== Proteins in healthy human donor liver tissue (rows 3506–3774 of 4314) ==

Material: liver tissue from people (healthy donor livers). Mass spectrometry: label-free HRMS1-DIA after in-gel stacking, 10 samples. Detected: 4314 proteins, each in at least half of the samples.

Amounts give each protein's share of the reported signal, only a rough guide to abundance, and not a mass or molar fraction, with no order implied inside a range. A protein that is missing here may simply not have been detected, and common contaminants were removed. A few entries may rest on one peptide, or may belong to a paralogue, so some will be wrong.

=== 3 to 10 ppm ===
AAAS
AAMDC
AARS2
ABHD15
ABHD2
ACOT7
ACSL4
AGFG1
ALAS1
ALDH3A1
ALG10/ALG10B
ALG9
ALPL
AMFR
ANKRD28
ANTXR2
APOA4
ARAP1
ARFGAP1
ARHGEF7
ARMC6
ARMCX3
ASPA
B3GAT3
BIRC6
BLTP3B
BPGM
CA14
CADM1
CAPG
CARNMT1
CD5L
CD99
CDA
CDK11B/CDK11A
CEMIP2
CES3
CFAP20
CHI3L1
CHUK
CIAO2B
CLN3
CNN1
COG2
COIL
COL12A1
COL1A2
COL4A1
CPN2
CRIP1
CRTAP
CSRP2
CTIF
CYP3A7
DDX46
DEGS1
DENND10P1/DENND10
DHX30
DHX38
DOCK1
EHBP1
EPB42
EPM2AIP1
EPS8
EPX
ERGIC3
ERMP1
EXOC3
EXOC5
EXOC8
EXOG
EXOSC10
EXOSC6
EXOSC8
FAM210B
FCHO2
FOLH1
FTSJ3
FYCO1
GIMAP1
GIPC1
GLTPD2
GNL3
GOLIM4
GRB14
GSTA4
H3C15
HCCS
HCFC1
HEATR1
HHIP
HKDC1
HSCB
HSPA12B
HTT
IFIT2
IGFALS
IGHV1-18/IGHV1-2
IGLV3-19
KANK1
KBTBD11
KIF21A
KIFBP
KRR1
LEPROT
LIN7A
LIPC
LMBRD2
LSM3
LSM4
LSM6
MAD1L1
MAN1A2
MAN2B2
MANEA
MARS2
MCAT
MCMBP
MCU
METAP1D
MINDY1
MOCS1
MRE11
MRPL34
MRPS2
MRPS26
MRPS33
MRPS7
MRTO4
MSRB2
MTMR12
MTPN
MTRR
MUL1
MYO7A
MYOF
NAT1
NCDN
NCF1B/NCF1C/NCF1
NCF2
NCOA5
NFXL1
NID1
NPL
NPM3
NUDT4B/NUDT4
NUDT7
NUP107
NUP205
NUP88
NUP98
OARD1
OR4C6
PAXX
PCNP
PDE3B
PDK1
PDS5A
PELO
PEX1
PEX11A
PEX6
PF4
PI4K2A
PI4KA
PIGK
PIP4K2C
PLCG2
PLEKHF2
PLXNB1
POGLUT2
POLB
POLR2A
PPIC
PPP1R8
PPP2R1B
PPP2R2D
PROC
PRXL2B
PSMD9
PSME4
PSMG1
PSMG2
PTPN1
PXN
QKI
QPCTL
RAI14
RANBP6
RBBP5
RBM25
RING1/RNF2
RIPK1
RIT1
RNF14
RNGTT
RPA2
RPL7L1
RPP25L
S100A4
SAA4
SARAF
SART1
SFXN3
SGPP1
SLC12A7
SLC16A7
SLC29A1
SLC2A9
SLC3A2
SMARCC2
SNUPN
SNX24
SON
SPAG9
SPATS2L
SPTB
SRPK1
SRRM2
SRXN1
STAG2
STRN3
STX12
SYNPO
TAMM41
TBC1D22A
TCEA1
TCIRG1
TEX264
THBS1
THEMIS2
THOC6
THUMPD3
TMA16
TMEM175
TMEM50A
TPK1
TRADD
TRAPPC4
TRIM29
TRIP11
TRIP4
TRIR
TRMT112
TTC36
TTC39B
TUBGCP2
TUBGCP3
TUT7
UBXN6
USE1
UTP20
VARS2
VPS13A
VPS18
VPS33B
VPS50
VPS51
VWA1
VWF
WDR13
WDR44
WDR81
WDR91
WFS1
XPC
YIPF3
ZNF326
ZYG11B